Cell-free culture pellet versus whole-cell lysate in Apilactobacillus kunkeei strain A0901

Apilactobacillus kunkeei is a honeybee-associated lactic acid bacterium that sheds membrane vesicles and protein particles. Strain A0901 was grown in fructose-supplemented MRS medium to exponential phase. Proteins pelleted by ultracentrifugation from the filtered, cell-free culture supernatant were compared with those from the sonicated cells.

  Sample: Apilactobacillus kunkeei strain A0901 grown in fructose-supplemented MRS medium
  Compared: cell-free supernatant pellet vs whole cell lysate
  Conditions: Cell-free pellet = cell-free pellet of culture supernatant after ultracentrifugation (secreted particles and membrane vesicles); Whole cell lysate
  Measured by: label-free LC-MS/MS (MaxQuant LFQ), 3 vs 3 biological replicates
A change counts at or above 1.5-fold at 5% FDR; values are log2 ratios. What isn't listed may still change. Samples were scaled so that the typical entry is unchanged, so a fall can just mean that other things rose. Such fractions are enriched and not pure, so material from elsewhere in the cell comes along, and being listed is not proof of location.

Of 105 proteins tested, 59 were higher and 36 lower in “Cell-free pellet” than in “Whole cell lysate”.

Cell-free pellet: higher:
{"id": "A0901_09330", "protein": "hypothetical protein", "log2_fold_change": "+14.3", "same_direction_in": "3/3"}
{"id": "A0901_02420", "protein": "hypothetical protein", "log2_fold_change": "+13.7", "same_direction_in": "3/3"}
{"id": "A0901_14550", "protein": "hypothetical protein", "log2_fold_change": "+13.5", "same_direction_in": "3/3"}
{"id": "A0901_13020", "protein": "hypothetical protein", "log2_fold_change": "+13.2", "same_direction_in": "3/3"}
{"id": "A0901_04310", "protein": "hypothetical protein", "log2_fold_change": "+12.8", "same_direction_in": "3/3"}
{"id": "A0901_13950", "protein": "hypothetical protein", "log2_fold_change": "+12.1", "same_direction_in": "3/3"}
{"id": "A0901_05380", "protein": "Glucosyltransferase-SI", "log2_fold_change": "+11.8", "same_direction_in": "3/3"}
{"id": "A0901_01050", "protein": "hypothetical protein", "log2_fold_change": "+9.6", "same_direction_in": "3/3"}
{"id": "A0901_14330", "protein": "hypothetical protein", "log2_fold_change": "+9.5", "same_direction_in": "3/3"}
{"id": "A0901_01650", "protein": "hypothetical protein", "log2_fold_change": "+9.2", "same_direction_in": "3/3"}
{"id": "A0901_00990", "protein": "hypothetical protein", "log2_fold_change": "+9.0", "same_direction_in": "3/3"}
{"id": "A0901_13090", "protein": "hypothetical protein", "log2_fold_change": "+8.3", "same_direction_in": "3/3"}
{"id": "A0901_08420", "protein": "hypothetical protein", "log2_fold_change": "+7.4", "same_direction_in": "3/3"}
{"id": "A0901_13270", "protein": "hypothetical protein", "log2_fold_change": "+7.1", "same_direction_in": "3/3"}
{"id": "A0901_05090", "protein": "hypothetical protein", "log2_fold_change": "+6.8", "same_direction_in": "3/3"}
{"id": "A0901_13360", "protein": "hypothetical protein", "log2_fold_change": "+6.3", "same_direction_in": "3/3"}
{"id": "A0901_04490", "protein": "hypothetical protein", "log2_fold_change": "+4.0", "same_direction_in": "3/3"}
{"id": "A0901_02600", "protein": "D-alanyl-D-alanine carboxypeptidase DacA", "log2_fold_change": "+3.4", "same_direction_in": "3/3"}
{"id": "A0901_08250", "protein": "Endolytic murein transglycosylase", "log2_fold_change": "+3.1", "same_direction_in": "3/3"}
{"id": "A0901_07480", "protein": "Penicillin-binding protein 1A", "log2_fold_change": "+3.0", "same_direction_in": "3/3"}
{"id": "A0901_02260", "protein": "hypothetical protein", "log2_fold_change": "+2.9", "same_direction_in": "3/3"}
{"id": "A0901_02250", "protein": "hypothetical protein", "log2_fold_change": "+2.9", "same_direction_in": "3/3"}
{"id": "A0901_00750", "protein": "Putative L,D-transpeptidase YciB", "log2_fold_change": "+2.8", "same_direction_in": "3/3"}
{"id": "A0901_02230", "protein": "hypothetical protein", "log2_fold_change": "+2.7", "same_direction_in": "3/3"}
{"id": "A0901_13300", "protein": "Oligopeptide-binding protein OppA", "log2_fold_change": "+2.6", "same_direction_in": "3/3"}
{"id": "A0901_02220", "protein": "hypothetical protein", "log2_fold_change": "+2.5", "same_direction_in": "3/3"}
{"id": "A0901_09960", "protein": "Penicillin-binding protein 2B", "log2_fold_change": "+2.4", "same_direction_in": "3/3"}
{"id": "A0901_15050", "protein": "hypothetical protein", "log2_fold_change": "+2.4", "same_direction_in": "3/3"}
{"id": "A0901_14840", "protein": "hypothetical protein", "log2_fold_change": "+2.0", "same_direction_in": "2/2"}
{"id": "A0901_07240", "protein": "hypothetical protein", "log2_fold_change": "+2.0", "same_direction_in": "3/3"}
{"id": "A0901_06800", "protein": "Penicillin-binding protein 1F", "log2_fold_change": "+1.9", "same_direction_in": "2/2"}
{"id": "A0901_03460", "protein": "Polyisoprenyl-teichoic acid--peptidoglycan teichoic acid transferase TagU", "log2_fold_change": "+1.7", "same_direction_in": "3/3"}
{"id": "A0901_15410", "protein": "Signal peptidase IB", "log2_fold_change": "+1.3", "same_direction_in": "3/3"}
{"id": "A0901_13750", "protein": "Oligopeptide-binding protein OppA", "log2_fold_change": "+1.3", "same_direction_in": "3/3"}
{"id": "A0901_02670", "protein": "hypothetical protein", "log2_fold_change": "+0.9", "same_direction_in": "3/3"}
{"id": "A0901_10410", "protein": "Lipoteichoic acid synthase 1", "log2_fold_change": "+0.8", "same_direction_in": "3/3"}

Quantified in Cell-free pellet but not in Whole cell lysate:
{"id": "A0901_00090", "protein_name": "hypothetical protein", "replicates_detected": "3/3"}
{"id": "A0901_02320", "protein_name": "hypothetical protein", "replicates_detected": "3/3"}
{"id": "A0901_13810", "protein_name": "hypothetical protein", "replicates_detected": "3/3"}
{"id": "A0901_15040", "protein_name": "hypothetical protein", "replicates_detected": "3/3"}
{"id": "A0901_14190", "protein_name": "D-alanyl-D-alanine carboxypeptidase DacA", "replicates_detected": "3/3"}
{"id": "A0901_11680", "protein_name": "hypothetical protein", "replicates_detected": "3/3"}
{"id": "A0901_00740", "protein_name": "hypothetical protein", "replicates_detected": "3/3"}
{"id": "A0901_11670", "protein_name": "hypothetical protein", "replicates_detected": "3/3"}
{"id": "A0901_13970", "protein_name": "hypothetical protein", "replicates_detected": "3/3"}
{"id": "A0901_00370", "protein_name": "hypothetical protein", "replicates_detected": "3/3"}
{"id": "A0901_02430", "protein_name": "hypothetical protein", "replicates_detected": "3/3"}
{"id": "A0901_13160", "protein_name": "hypothetical protein", "replicates_detected": "3/3"}
{"id": "A0901_04500", "protein_name": "hypothetical protein", "replicates_detected": "3/3"}
{"id": "A0901_05320", "protein_name": "hypothetical protein", "replicates_detected": "3/3"}
{"id": "A0901_01610", "protein_name": "hypothetical protein", "replicates_detected": "3/3"}
{"id": "A0901_04580", "protein_name": "hypothetical protein", "replicates_detected": "3/3"}
{"id": "A0901_04700", "protein_name": "hypothetical protein", "replicates_detected": "3/3"}
{"id": "A0901_12000", "protein_name": "hypothetical protein", "replicates_detected": "3/3"}
{"id": "A0901_05070", "protein_name": "hypothetical protein", "replicates_detected": "3/3"}
{"id": "A0901_05080", "protein_name": "hypothetical protein", "replicates_detected": "3/3"}
{"id": "A0901_15080", "protein_name": "hypothetical protein", "replicates_detected": "3/3"}
{"id": "A0901_15180", "protein_name": "Dipeptide-binding protein DppE", "replicates_detected": "3/3"}
{"id": "A0901_05050", "protein_name": "hypothetical protein", "replicates_detected": "3/3"}

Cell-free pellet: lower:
{"id": "A0901_11070", "protein_name": "30S ribosomal protein S5", "log2_fold_change": -7.3, "same_direction_in": "2/2"}
{"id": "A0901_09210", "protein_name": "30S ribosomal protein S2", "log2_fold_change": -6.1, "same_direction_in": "3/3"}
{"id": "A0901_09640", "protein_name": "GTP-binding protein TypA/BipA", "log2_fold_change": -6.0, "same_direction_in": "2/2"}
{"id": "A0901_11310", "protein_name": "DNA-directed RNA polymerase subunit beta", "log2_fold_change": -5.5, "same_direction_in": "3/3"}
{"id": "A0901_10980", "protein_name": "DNA-directed RNA polymerase subunit alpha", "log2_fold_change": -5.3, "same_direction_in": "2/2"}
{"id": "A0901_01790", "protein_name": "Xylulose-5-phosphate phosphoketolase", "log2_fold_change": -5.1, "same_direction_in": "3/3"}
{"id": "A0901_03660", "protein_name": "50S ribosomal protein L7/L12", "log2_fold_change": -5.1, "same_direction_in": "2/2"}
{"id": "A0901_11240", "protein_name": "50S ribosomal protein L3", "log2_fold_change": -4.7, "same_direction_in": "3/3"}
{"id": "A0901_08020", "protein_name": "50S ribosomal protein L27", "log2_fold_change": -4.6, "same_direction_in": "2/2"}
{"id": "A0901_11270", "protein_name": "30S ribosomal protein S7", "log2_fold_change": -4.4, "same_direction_in": "2/2"}
{"id": "A0901_06710", "protein_name": "Asparagine synthetase [glutamine-hydrolyzing] 1", "log2_fold_change": -4.3, "same_direction_in": "3/3"}
{"id": "A0901_04100", "protein_name": "Glyceraldehyde-3-phosphate dehydrogenase 1", "log2_fold_change": -4.1, "same_direction_in": "3/3"}
{"id": "A0901_11300", "protein_name": "DNA-directed RNA polymerase subunit beta", "log2_fold_change": -4.0, "same_direction_in": "3/3"}
{"id": "A0901_09500", "protein_name": "Elongation factor Tu", "log2_fold_change": -3.8, "same_direction_in": "3/3"}
{"id": "A0901_04130", "protein_name": "Enolase 2", "log2_fold_change": -3.7, "same_direction_in": "3/3"}
{"id": "A0901_03640", "protein_name": "50S ribosomal protein L1", "log2_fold_change": -3.6, "same_direction_in": "3/3"}
{"id": "A0901_05590", "protein_name": "ATP synthase subunit beta", "log2_fold_change": -3.6, "same_direction_in": "3/3"}
{"id": "A0901_14710", "protein_name": "Membrane-bound lytic murein transglycosylase F", "log2_fold_change": -3.4, "same_direction_in": "2/2"}
{"id": "A0901_10970", "protein_name": "50S ribosomal protein L17", "log2_fold_change": -3.3, "same_direction_in": "2/2"}
{"id": "A0901_05570", "protein_name": "ATP synthase subunit alpha", "log2_fold_change": -3.3, "same_direction_in": "3/3"}
{"id": "A0901_11120", "protein_name": "50S ribosomal protein L5", "log2_fold_change": -3.1, "same_direction_in": "3/3"}
{"id": "A0901_11250", "protein_name": "30S ribosomal protein S10", "log2_fold_change": -2.8, "same_direction_in": "3/3"}
{"id": "A0901_11140", "protein_name": "50S ribosomal protein L14", "log2_fold_change": -2.8, "same_direction_in": "2/2"}
{"id": "A0901_11180", "protein_name": "30S ribosomal protein S3", "log2_fold_change": -2.6, "same_direction_in": "3/3"}
{"id": "A0901_03060", "protein_name": "ATP-dependent RNA helicase CshA", "log2_fold_change": -2.3, "same_direction_in": "2/2"}
{"id": "A0901_03650", "protein_name": "50S ribosomal protein L10", "log2_fold_change": -2.2, "same_direction_in": "3/3"}
{"id": "A0901_05970", "protein_name": "hypothetical protein", "log2_fold_change": -2.2, "same_direction_in": "3/3"}
{"id": "A0901_03630", "protein_name": "50S ribosomal protein L11", "log2_fold_change": -2.1, "same_direction_in": "2/2"}
{"id": "A0901_05790", "protein_name": "30S ribosomal protein S4", "log2_fold_change": -2.0, "same_direction_in": "3/3"}
{"id": "A0901_11230", "protein_name": "50S ribosomal protein L4", "log2_fold_change": -1.9, "same_direction_in": "3/3"}
{"id": "A0901_10910", "protein_name": "30S ribosomal protein S9", "log2_fold_change": -1.8, "same_direction_in": "3/3"}
{"id": "A0901_05550", "protein_name": "ATP synthase subunit b", "log2_fold_change": -1.6, "same_direction_in": "2/2"}
{"id": "A0901_13510", "protein_name": "Polyisoprenyl-teichoic acid--peptidoglycan teichoic acid transferase TagU", "log2_fold_change": -1.4, "same_direction_in": "2/2"}
{"id": "A0901_01920", "protein_name": "hypothetical protein", "log2_fold_change": -1.3, "same_direction_in": "2/2"}
{"id": "A0901_07630", "protein_name": "50S ribosomal protein L19", "log2_fold_change": -1.1, "same_direction_in": "3/3"}
{"id": "A0901_06830", "protein_name": "Foldase protein PrsA", "log2_fold_change": -1.0, "same_direction_in": "3/3"}

Proteins enriched in the cell-free pellet include the GH70 glucosyltransferase, many unannotated proteins and cell-wall remodelling enzymes such as D-alanyl-D-alanine carboxypeptidase, penicillin-binding proteins, an L,D-transpeptidase and a murein transglycosylase. Ribosomal proteins, RNA polymerase subunits, glycolytic enzymes and ATP synthase subunits are depleted. The two materials share few proteins, so the largest fold values are approximate, and cytoplasmic proteins found in the pellet may come from lysed cells.